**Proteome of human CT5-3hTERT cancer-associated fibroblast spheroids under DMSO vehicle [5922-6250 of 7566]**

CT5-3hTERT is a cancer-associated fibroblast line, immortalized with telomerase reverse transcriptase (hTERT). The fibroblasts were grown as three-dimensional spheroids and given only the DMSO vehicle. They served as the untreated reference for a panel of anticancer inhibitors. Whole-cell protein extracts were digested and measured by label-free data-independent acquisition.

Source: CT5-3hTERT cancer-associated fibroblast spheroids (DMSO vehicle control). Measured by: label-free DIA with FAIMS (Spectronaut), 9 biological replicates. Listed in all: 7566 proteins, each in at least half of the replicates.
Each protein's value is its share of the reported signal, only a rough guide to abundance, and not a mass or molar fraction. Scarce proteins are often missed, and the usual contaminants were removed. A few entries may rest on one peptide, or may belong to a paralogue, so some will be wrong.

5922. SNIP1 – Smad nuclear-interacting protein 1 — 4.3 ppm
5923. CCL2 – C-C motif chemokine 2 — 4.3 ppm
5924. SLC29A1 – Equilibrative nucleoside transporter 1 — 4.3 ppm
5925. BMP1 – Bone morphogenetic protein 1 — 4.3 ppm
5926. CAPN7 – Calpain-7 — 4.3 ppm
5927. APBA1 – Amyloid-beta A4 precursor protein-binding family A member 1 — 4.3 ppm
5928. CASP8 – Caspase-8 — 4.3 ppm
5929. MTERF1 – Transcription termination factor 1, mitochondrial — 4.3 ppm
5930. POLR2M – DNA-directed RNA polymerase II subunit GRINL1A — 4.3 ppm
5931. GAMT – Guanidinoacetate N-methyltransferase — 4.3 ppm
5932. DHFR/DHFR2 – Dihydrofolate reductase — 4.3 ppm
5933. SMOC1 – SPARC-related modular calcium-binding protein 1 — 4.3 ppm
5934. NFXL1 – NF-X1-type zinc finger protein NFXL1 — 4.3 ppm
5935. WDTC1 – WD and tetratricopeptide repeats protein 1 — 4.3 ppm
5936. MON1A – Vacuolar fusion protein MON1 homolog A — 4.3 ppm
5937. DNAJC9 – DnaJ homolog subfamily C member 9 — 4.3 ppm
5938. JAM2 – Junctional adhesion molecule B — 4.3 ppm
5939. SBNO1 – Protein strawberry notch homolog 1 — 4.3 ppm
5940. FRA10AC1 – Protein FRA10AC1 — 4.3 ppm
5941. PRKAA2 – 5'-AMP-activated protein kinase catalytic subunit alpha-2 — 4.3 ppm
5942. RBMX2 – RNA-binding motif protein, X-linked 2 — 4.3 ppm
5943. DCUN1D3 – DCN1-like protein 3 — 4.3 ppm
5944. TINAGL1 – Tubulointerstitial nephritis antigen-like — 4.3 ppm
5945. NPM3 – Nucleoplasmin-3 — 4.3 ppm
5946. LAMA1 – Laminin subunit alpha-1 — 4.2 ppm
5947. NOA1 – Nitric oxide-associated protein 1 — 4.2 ppm
5948. IGFBP2 – Insulin-like growth factor-binding protein 2 — 4.2 ppm
5949. CRLF3 – Cytokine receptor-like factor 3 — 4.2 ppm
5950. HIRA – Protein HIRA — 4.2 ppm
5951. SASH1 – SAM and SH3 domain-containing protein 1 — 4.2 ppm
5952. SELENOI – Ethanolaminephosphotransferase 1 — 4.2 ppm
5953. RSPO3 – R-spondin-3 — 4.2 ppm
5954. LBP – Lipopolysaccharide-binding protein — 4.2 ppm
5955. KIN – DNA/RNA-binding protein KIN17 — 4.2 ppm
5956. PHC1 – Polyhomeotic-like protein 1 — 4.2 ppm
5957. MOB4 – MOB-like protein phocein — 4.2 ppm
5958. POLR1D – DNA-directed RNA polymerases I and III subunit RPAC2 — 4.2 ppm
5959. PPP3R1 – Calcineurin subunit B type 1 — 4.2 ppm
5960. SLC39A10 – Zinc transporter ZIP10 — 4.2 ppm
5961. MT-CO1 – Cytochrome c oxidase subunit 1 — 4.2 ppm
5962. HDAC4 – Histone deacetylase 4 — 4.2 ppm
5963. DMXL2 – DmX-like protein 2 — 4.2 ppm
5964. CIZ1 – Cip1-interacting zinc finger protein — 4.2 ppm
5965. COL14A1 – Collagen alpha-1(XIV) chain — 4.2 ppm
5966. TGS1 – Trimethylguanosine synthase — 4.2 ppm
5967. DPM3 – Dolichol-phosphate mannosyltransferase subunit 3 — 4.2 ppm
5968. RAPGEF1 – Rap guanine nucleotide exchange factor 1 — 4.2 ppm
5969. UQCC5 – Ubiquinol-cytochrome c reductase complex assembly factor 5 — 4.2 ppm
5970. SLC2A10 – Solute carrier family 2, facilitated glucose transporter member 10 — 4.2 ppm
5971. KDM5A – Lysine-specific demethylase 5A — 4.2 ppm
5972. MTSS2 – Protein MTSS 2 — 4.2 ppm
5973. TRIM44 – Tripartite motif-containing protein 44 — 4.2 ppm
5974. DMWD – Dystrophia myotonica WD repeat-containing protein — 4.2 ppm
5975. BANF1 – Barrier-to-autointegration factor — 4.2 ppm
5976. PPTC7 – Protein phosphatase PTC7 homolog — 4.2 ppm
5977. SH3RF3 – E3 ubiquitin-protein ligase SH3RF3 — 4.2 ppm
5978. SLC5A3 – Sodium/myo-inositol cotransporter — 4.2 ppm
5979. PKP4 – Plakophilin-4 — 4.2 ppm
5980. KHNYN – Protein KHNYN — 4.2 ppm
5981. DLC1 – Rho GTPase-activating protein 7 — 4.2 ppm
5982. ZDHHC21 – Palmitoyltransferase ZDHHC21 — 4.2 ppm
5983. ZNF888/ZNF28/ZNF468/… – Zinc finger protein 888 — 4.2 ppm
5984. TMCC1 – Transmembrane and coiled-coil domains protein 1 — 4.2 ppm
5985. PARD3B – Partitioning defective 3 homolog B — 4.2 ppm
5986. CPM – Carboxypeptidase M — 4.2 ppm
5987. BUD13 – BUD13 homolog — 4.2 ppm
5988. MDFIC – MyoD family inhibitor domain-containing protein — 4.1 ppm
5989. PHF21A – PHD finger protein 21A — 4.1 ppm
5990. C18orf21 – UPF0711 protein C18orf21 — 4.1 ppm
5991. R3HDM1 – R3H domain-containing protein 1 — 4.1 ppm
5992. MRPL50 – Large ribosomal subunit protein mL50 — 4.1 ppm
5993. CTDNEP1 – CTD nuclear envelope phosphatase 1 — 4.1 ppm
5994. NDUFB1 – NADH dehydrogenase [ubiquinone] 1 beta subcomplex subunit 1 — 4.1 ppm
5995. BRAP – BRCA1-associated protein — 4.1 ppm
5996. LZTS2 – Leucine zipper putative tumor suppressor 2 — 4.1 ppm
5997. TBC1D7 – TBC1 domain family member 7 — 4.1 ppm
5998. HECA – Headcase protein homolog — 4.1 ppm
5999. KLHDC2 – Kelch domain-containing protein 2 — 4.1 ppm
6000. ZDHHC18 – Palmitoyltransferase ZDHHC18 — 4.1 ppm
6001. CEP162 – Centrosomal protein of 162 kDa — 4.1 ppm
6002. PLBD1 – Phospholipase B-like 1 — 4.1 ppm
6003. NSMCE3 – Non-structural maintenance of chromosomes element 3 homolog — 4.1 ppm
6004. KCTD16 – BTB/POZ domain-containing protein KCTD16 — 4.1 ppm
6005. CFAP298 – Cilia- and flagella-associated protein 298 — 4.1 ppm
6006. HFE – Hereditary hemochromatosis protein — 4.1 ppm
6007. NRG1 – Pro-neuregulin-1, membrane-bound isoform — 4.1 ppm
6008. CPT1C – Palmitoyl thioesterase CPT1C — 4.1 ppm
6009. CYB561A3 – Lysosomal membrane ascorbate-dependent ferrireductase CYB561A3 — 4.1 ppm
6010. WDFY2 – WD repeat and FYVE domain-containing protein 2 — 4.1 ppm
6011. STX3 – Syntaxin-3 — 4.1 ppm
6012. TMEM231 – Transmembrane protein 231 — 4.1 ppm
6013. WAC – WW domain-containing adapter protein with coiled-coil — 4.1 ppm
6014. ATP8B2 – Phospholipid-transporting ATPase ID — 4.1 ppm
6015. MINDY1 – Ubiquitin carboxyl-terminal hydrolase MINDY-1 — 4.1 ppm
6016. BBX – HMG box transcription factor BBX — 4.1 ppm
6017. TAF4 – Transcription initiation factor TFIID subunit 4 — 4.1 ppm
6018. ZHX3 – Zinc fingers and homeoboxes protein 3 — 4.1 ppm
6019. ZNF629 – Zinc finger protein 629 — 4.1 ppm
6020. INTS2 – Integrator complex subunit 2 — 4.1 ppm
6021. BTBD2 – BTB/POZ domain-containing protein 2 — 4.1 ppm
6022. MLH1 – DNA mismatch repair protein Mlh1 — 4.1 ppm
6023. ALG3 – Dol-P-Man:Man(5)GlcNAc(2)-PP-Dol alpha-1,3-mannosyltransferase — 4.1 ppm
6024. TNIK – TRAF2 and NCK-interacting protein kinase — 4.1 ppm
6025. RABGAP1L – Rab GTPase-activating protein 1-like — 4.1 ppm
6026. PARG – Poly(ADP-ribose) glycohydrolase — 4.1 ppm
6027. MTHFR – Methylenetetrahydrofolate reductase (NADPH) — 4 ppm
6028. MBD4 – Methyl-CpG-binding domain protein 4 — 4 ppm
6029. TCF12 – Transcription factor 12 — 4 ppm
6030. GAN – Gigaxonin — 4 ppm
6031. PRXL2B – Prostamide/prostaglandin F synthase — 4 ppm
6032. SMC6 – Structural maintenance of chromosomes protein 6 — 4 ppm
6033. ARF3 – ADP-ribosylation factor 3 — 4 ppm
6034. RACGAP1 – Rac GTPase-activating protein 1 — 4 ppm
6035. PRKD3 – Serine/threonine-protein kinase D3 — 4 ppm
6036. WDR73 – Integrator complex assembly factor WDR73 — 4 ppm
6037. EYA4 – Protein phosphatase EYA4 — 4 ppm
6038. PDE7A – High affinity 3',5'-cyclic-AMP phosphodiesterase 7A — 4 ppm
6039. CEACAM20 – Cell adhesion molecule CEACAM20 — 4 ppm
6040. HMGN4 – High mobility group nucleosome-binding domain-containing protein 4 — 4 ppm
6041. MBIP – MAP3K12-binding inhibitory protein 1 — 4 ppm
6042. KDM2B – Lysine-specific demethylase 2B — 4 ppm
6043. CNNM4 – Metal transporter CNNM4 — 4 ppm
6044. FBXW5 – F-box/WD repeat-containing protein 5 — 4 ppm
6045. TRAF7 – E3 ubiquitin-protein ligase TRAF7 — 4 ppm
6046. C15orf40 – UPF0235 protein C15orf40 — 4 ppm
6047. SYNPO – Synaptopodin — 4 ppm
6048. CCDC92 – Coiled-coil domain-containing protein 92 — 4 ppm
6049. SDHAF1 – Succinate dehydrogenase assembly factor 1, mitochondrial — 4 ppm
6050. HDAC5 – Histone deacetylase 5 — 4 ppm
6051. REFSEQ:XP_001252647 – taurus) similar to endopin 2B — 4 ppm
6052. FBXO42 – F-box only protein 42 — 4 ppm
6053. GPX7 – Glutathione peroxidase 7 — 4 ppm
6054. MEN1 – Menin — 4 ppm
6055. HDAC3 – Histone deacetylase 3 — 4 ppm
6056. ERO1B – ERO1-like protein beta — 4 ppm
6057. ZNF609 – Zinc finger protein 609 — 4 ppm
6058. TRPC4AP – Short transient receptor potential channel 4-associated protein — 4 ppm
6059. HTD2 – Hydroxyacyl-thioester dehydratase type 2, mitochondrial — 4 ppm
6060. LIMK1 – LIM domain kinase 1 — 4 ppm
6061. MED6 – Mediator of RNA polymerase II transcription subunit 6 — 4 ppm
6062. DDO – D-aspartate oxidase — 4 ppm
6063. TMEM138 – Transmembrane protein 138 — 4 ppm
6064. TTC39B – Tetratricopeptide repeat protein 39B — 3.9 ppm
6065. TOR3A – Torsin-3A — 3.9 ppm
6066. NDUFA3 – NADH dehydrogenase [ubiquinone] 1 alpha subcomplex subunit 3 — 3.9 ppm
6067. HGSNAT – Heparan-alpha-glucosaminide N-acetyltransferase — 3.9 ppm
6068. TRIM41 – E3 ubiquitin-protein ligase TRIM41 — 3.9 ppm
6069. ABHD17B – Alpha/beta hydrolase domain-containing protein 17B — 3.9 ppm
6070. CAMSAP1 – Calmodulin-regulated spectrin-associated protein 1 — 3.9 ppm
6071. BCAR1 – Breast cancer anti-estrogen resistance protein 1 — 3.9 ppm
6072. GALNT4 – Polypeptide N-acetylgalactosaminyltransferase 4 — 3.9 ppm
6073. SERPING1 – Plasma protease C1 inhibitor — 3.9 ppm
6074. KIAA1191 – Putative monooxygenase p33MONOX — 3.9 ppm
6075. MTPN – Myotrophin — 3.9 ppm
6076. HOMER1 – Homer protein homolog 1 — 3.9 ppm
6077. ZNF346 – Zinc finger protein 346 — 3.9 ppm
6078. TMOD2 – Tropomodulin-2 — 3.9 ppm
6079. FSHR – Follicle-stimulating hormone receptor — 3.9 ppm
6080. AMPH – Amphiphysin — 3.9 ppm
6081. DLG3 – Disks large homolog 3 — 3.9 ppm
6082. VPS13B – Intermembrane lipid transfer protein VPS13B — 3.9 ppm
6083. UTY – Histone demethylase UTY — 3.9 ppm
6084. ACSL5 – Long-chain-fatty-acid--CoA ligase 5 — 3.9 ppm
6085. STX10 – Syntaxin-10 — 3.9 ppm
6086. PLEKHO1 – Pleckstrin homology domain-containing family O member 1 — 3.9 ppm
6087. SUDS3 – Sin3 histone deacetylase corepressor complex component SDS3 — 3.9 ppm
6088. SPON2 – Spondin-2 — 3.9 ppm
6089. RGS3 – Regulator of G-protein signaling 3 — 3.9 ppm
6090. ARMCX1 – Armadillo repeat-containing X-linked protein 1 — 3.9 ppm
6091. FRMD6 – FERM domain-containing protein 6 — 3.9 ppm
6092. EPC1 – Enhancer of polycomb homolog 1 — 3.9 ppm
6093. GLRX2 – Glutaredoxin-2, mitochondrial — 3.9 ppm
6094. DPY19L4 – Probable C-mannosyltransferase DPY19L4 — 3.9 ppm
6095. PCNT – Pericentrin — 3.9 ppm
6096. DENND4B – DENN domain-containing protein 4B — 3.8 ppm
6097. CMTM7 – CKLF-like MARVEL transmembrane domain-containing protein 7 — 3.8 ppm
6098. TBP – TATA-box-binding protein — 3.8 ppm
6099. PTPN14 – Tyrosine-protein phosphatase non-receptor type 14 — 3.8 ppm
6100. C9orf78 – Splicing factor C9orf78 — 3.8 ppm
6101. A2ML1 – Alpha-2-macroglobulin-like protein 1 — 3.8 ppm
6102. BRAT1 – Integrator complex assembly factor BRAT1 — 3.8 ppm
6103. XYLT2 – Xylosyltransferase 2 — 3.8 ppm
6104. CSDC2 – Cold shock domain-containing protein C2 — 3.8 ppm
6105. ANKH – Mineralization regulator ANKH — 3.8 ppm
6106. WNT2B – Protein Wnt-2b — 3.8 ppm
6107. STEEP1 – STING ER exit protein — 3.8 ppm
6108. NRBP2 – Nuclear receptor-binding protein 2 — 3.8 ppm
6109. C19orf12 – Protein C19orf12 — 3.8 ppm
6110. F2R – Proteinase-activated receptor 1 — 3.8 ppm
6111. HIGD1A – HIG1 domain family member 1A, mitochondrial — 3.8 ppm
6112. SEMA3A – Semaphorin-3A — 3.8 ppm
6113. SEC14L1 – SEC14-like protein 1 — 3.8 ppm
6114. RAB3A – Ras-related protein Rab-3A — 3.8 ppm
6115. PIBF1 – Progesterone-induced-blocking factor 1 — 3.8 ppm
6116. ARFRP1 – ADP-ribosylation factor-related protein 1 — 3.8 ppm
6117. UBE2S – Ubiquitin-conjugating enzyme E2 S — 3.8 ppm
6118. FCHSD2 – F-BAR and double SH3 domains protein 2 — 3.8 ppm
6119. GRK5 – G protein-coupled receptor kinase 5 — 3.8 ppm
6120. B3GNT9 – UDP-GlcNAc:betaGal beta-1,3-N-acetylglucosaminyltransferase 9 — 3.8 ppm
6121. VPS13D – Intermembrane lipid transfer protein VPS13D — 3.8 ppm
6122. SLC31A1 – High affinity copper uptake protein 1 — 3.8 ppm
6123. MFSD4B – Sodium-dependent glucose transporter 1 — 3.8 ppm
6124. USP36 – Ubiquitin carboxyl-terminal hydrolase 36 — 3.8 ppm
6125. DUS2 – tRNA-dihydrouridine(20) synthase [NAD(P)+]-like — 3.8 ppm
6126. PCBP4 – Poly(rC)-binding protein 4 — 3.8 ppm
6127. AFF1 – AF4/FMR2 family member 1 — 3.8 ppm
6128. NKAPL/NKAP – NKAP-like protein — 3.8 ppm
6129. ABLIM3 – Actin-binding LIM protein 3 — 3.8 ppm
6130. BNIP3 – BCL2/adenovirus E1B 19 kDa protein-interacting protein 3 — 3.8 ppm
6131. CEND1 – Cell cycle exit and neuronal differentiation protein 1 — 3.8 ppm
6132. TRMT61B – tRNA (adenine(58)-N(1))-methyltransferase, mitochondrial — 3.8 ppm
6133. MIER1 – Mesoderm induction early response protein 1 — 3.8 ppm
6134. GPRIN1 – G protein-regulated inducer of neurite outgrowth 1 — 3.8 ppm
6135. PHF10 – PHD finger protein 10 — 3.7 ppm
6136. KCTD10 – BTB/POZ domain-containing adapter for CUL3-mediated RhoA degradation protein 3 — 3.7 ppm
6137. SCARA3 – Scavenger receptor class A member 3 — 3.7 ppm
6138. INPP4B – Inositol polyphosphate 4-phosphatase type II — 3.7 ppm
6139. CKS1B – Cyclin-dependent kinases regulatory subunit 1 — 3.7 ppm
6140. FBLN5 – Fibulin-5 — 3.7 ppm
6141. PI4KB – Phosphatidylinositol 4-kinase beta — 3.7 ppm
6142. PRSS23 – Serine protease 23 — 3.7 ppm
6143. DNAJC25 – DnaJ homolog subfamily C member 25 — 3.7 ppm
6144. CPNE2 – Copine-2 — 3.7 ppm
6145. RSBN1L – Lysine-specific demethylase RSBN1L — 3.7 ppm
6146. ABHD17C – Alpha/beta hydrolase domain-containing protein 17C — 3.7 ppm
6147. ZNF330 – Zinc finger protein 330 — 3.7 ppm
6148. ACTR5 – Actin-related protein 5 — 3.7 ppm
6149. KHDC4 – KH homology domain-containing protein 4 — 3.7 ppm
6150. CNOT11 – CCR4-NOT transcription complex subunit 11 — 3.7 ppm
6151. RFK – Riboflavin kinase — 3.7 ppm
6152. TMEM97 – Sigma intracellular receptor 2 — 3.7 ppm
6153. TNFRSF1A – Tumor necrosis factor receptor superfamily member 1A — 3.7 ppm
6154. CCDC12 – Coiled-coil domain-containing protein 12 — 3.7 ppm
6155. CYB5R2 – NADH-cytochrome b5 reductase 2 — 3.7 ppm
6156. SH3BP1 – SH3 domain-binding protein 1 — 3.7 ppm
6157. TRIM13 – E3 ubiquitin-protein ligase TRIM13 — 3.7 ppm
6158. ADCK5 – Uncharacterized aarF domain-containing protein kinase 5 — 3.7 ppm
6159. ZNF608 – Zinc finger protein 608 — 3.7 ppm
6160. MACO1 – Macoilin — 3.7 ppm
6161. RBL2 – Retinoblastoma-like protein 2 — 3.7 ppm
6162. IFT122 – Intraflagellar transport protein 122 homolog — 3.7 ppm
6163. RNF14 – E3 ubiquitin-protein ligase RNF14 — 3.7 ppm
6164. WDFY3 – WD repeat and FYVE domain-containing protein 3 — 3.7 ppm
6165. PSD3 – PH and SEC7 domain-containing protein 3 — 3.7 ppm
6166. GLI2 – Zinc finger protein GLI2 — 3.7 ppm
6167. SCYL3 – Protein-associating with the carboxyl-terminal domain of ezrin — 3.7 ppm
6168. RBM4B – RNA-binding protein 4B — 3.7 ppm
6169. GET1 – Guided entry of tail-anchored proteins factor 1 — 3.6 ppm
6170. TAPBPL – Tapasin-related protein — 3.6 ppm
6171. DAGLB – Diacylglycerol lipase-beta — 3.6 ppm
6172. GDPGP1 – GDP-D-glucose phosphorylase 1 — 3.6 ppm
6173. MRTFB – Myocardin-related transcription factor B — 3.6 ppm
6174. MAGEA1 – Melanoma-associated antigen 1 — 3.6 ppm
6175. BLOC1S4 – Biogenesis of lysosome-related organelles complex 1 subunit 4 — 3.6 ppm
6176. COQ7 – NADPH-dependent 3-demethoxyubiquinone 3-hydroxylase, mitochondrial — 3.6 ppm
6177. ALS2 – Alsin — 3.6 ppm
6178. PAXIP1 – PAX-interacting protein 1 — 3.6 ppm
6179. DKK3 – Dickkopf-related protein 3 — 3.6 ppm
6180. SLC25A23 – Mitochondrial adenyl nucleotide antiporter SLC25A23 — 3.6 ppm
6181. HMG20B – SWI/SNF-related matrix-associated actin-dependent regulator of chromatin subfamily E member 1-related — 3.6 ppm
6182. DDX60 – Probable ATP-dependent RNA helicase DDX60 — 3.6 ppm
6183. GLT8D2 – Glycosyltransferase 8 domain-containing protein 2 — 3.6 ppm
6184. ZER1 – Protein zer-1 homolog — 3.6 ppm
6185. SERPINB7 – Serpin B7 — 3.6 ppm
6186. ELOVL5 – Very long chain fatty acid elongase 5 — 3.6 ppm
6187. XXYLT1 – Xyloside xylosyltransferase 1 — 3.6 ppm
6188. MCL1 – Induced myeloid leukemia cell differentiation protein Mcl-1 — 3.6 ppm
6189. CIITA – MHC class II transactivator — 3.6 ppm
6190. DENND3 – DENN domain-containing protein 3 — 3.6 ppm
6191. JUND – Transcription factor JunD — 3.6 ppm
6192. CHRM2 – Muscarinic acetylcholine receptor M2 — 3.6 ppm
6193. TOMM40L – Mitochondrial import receptor subunit TOM40B — 3.6 ppm
6194. SLC25A17 – Peroxisomal membrane protein PMP34 — 3.6 ppm
6195. MED30 – Mediator of RNA polymerase II transcription subunit 30 — 3.6 ppm
6196. ORC4 – Origin recognition complex subunit 4 — 3.6 ppm
6197. AS3MT – Arsenite methyltransferase — 3.6 ppm
6198. PGAP6 – Post-GPI attachment to proteins factor 6 — 3.6 ppm
6199. SNX13 – Sorting nexin-13 — 3.6 ppm
6200. GDPD1 – Lysophospholipase D GDPD1 — 3.6 ppm
6201. REPIN1 – DNA-binding protein REPIN1 — 3.6 ppm
6202. POC5 – Centrosomal protein POC5 — 3.6 ppm
6203. SBNO2 – Protein strawberry notch homolog 2 — 3.6 ppm
6204. SMIM26 – Small integral membrane protein 26 — 3.6 ppm
6205. RASL12 – Ras-like protein family member 12 — 3.6 ppm
6206. FCHSD1 – F-BAR and double SH3 domains protein 1 — 3.5 ppm
6207. SGK3 – Serine/threonine-protein kinase Sgk3 — 3.5 ppm
6208. NAAA – N-acylethanolamine-hydrolyzing acid amidase — 3.5 ppm
6209. DMXL1 – DmX-like protein 1 — 3.5 ppm
6210. NDE1 – Nuclear distribution protein nudE homolog 1 — 3.5 ppm
6211. JMY – Junction-mediating and -regulatory protein — 3.5 ppm
6212. NR2F6 – Nuclear receptor subfamily 2 group F member 6 — 3.5 ppm
6213. TNRC18 – Trinucleotide repeat-containing gene 18 protein — 3.5 ppm
6214. TBC1D20 – TBC1 domain family member 20 — 3.5 ppm
6215. UBR3 – E3 ubiquitin-protein ligase UBR3 — 3.5 ppm
6216. SLC20A2 – Sodium-dependent phosphate transporter 2 — 3.5 ppm
6217. ZCCHC17 – Zinc finger CCHC domain-containing protein 17 — 3.5 ppm
6218. BAP1 – Ubiquitin carboxyl-terminal hydrolase BAP1 — 3.5 ppm
6219. CREG1 – Protein CREG1 — 3.5 ppm
6220. NDUFAF8 – NADH dehydrogenase [ubiquinone] 1 alpha subcomplex assembly factor 8 — 3.5 ppm
6221. REEP2 – Receptor expression-enhancing protein 2 — 3.5 ppm
6222. SYNC – Syncoilin — 3.5 ppm
6223. SC5D – Lathosterol oxidase — 3.5 ppm
6224. KPTN – KICSTOR complex protein kaptin — 3.5 ppm
6225. VEZT – Vezatin — 3.5 ppm
6226. PEX2 – Peroxisome biogenesis factor 2 — 3.5 ppm
6227. OSGEPL1 – tRNA N6-adenosine threonylcarbamoyltransferase, mitochondrial — 3.5 ppm
6228. HPDL – 4-hydroxyphenylpyruvate dioxygenase-like protein — 3.5 ppm
6229. ANLN – Anillin — 3.5 ppm
6230. BCL2L2 – Bcl-2-like protein 2 — 3.5 ppm
6231. DOCK10 – Dedicator of cytokinesis protein 10 — 3.5 ppm
6232. BMP2 – Bone morphogenetic protein 2 — 3.5 ppm
6233. CLIC2 – Chloride intracellular channel protein 2 — 3.5 ppm
6234. ATG4B – Cysteine protease ATG4B — 3.5 ppm
6235. MYO19 – Unconventional myosin-XIX — 3.5 ppm
6236. AOX1 – Aldehyde oxidase — 3.5 ppm
6237. CEP76 – Centrosomal protein of 76 kDa — 3.5 ppm
6238. HCFC2 – Host cell factor 2 — 3.5 ppm
6239. RHBDF2 – Inactive rhomboid protein 2 — 3.5 ppm
6240. POLR3K – DNA-directed RNA polymerase III subunit RPC10 — 3.5 ppm
6241. MICAL3 – [F-actin]-monooxygenase MICAL3 — 3.5 ppm
6242. RUFY3 – Protein RUFY3 — 3.5 ppm
6243. ELOF1 – Transcription elongation factor 1 homolog — 3.5 ppm
6244. ZBTB21 – Zinc finger and BTB domain-containing protein 21 — 3.5 ppm
6245. TTC19 – Tetratricopeptide repeat protein 19, mitochondrial — 3.5 ppm
6246. SGTB – Small glutamine-rich tetratricopeptide repeat-containing protein beta — 3.4 ppm
6247. OTULIN – Ubiquitin thioesterase otulin — 3.4 ppm
6248. SLC66A2 – Solute carrier family 66 member 2 — 3.4 ppm
6249. LOXHD1 – Lipoxygenase homology domain-containing protein 1 — 3.4 ppm
6250. CLSTN1 – Calsyntenin-1 — 3.4 ppm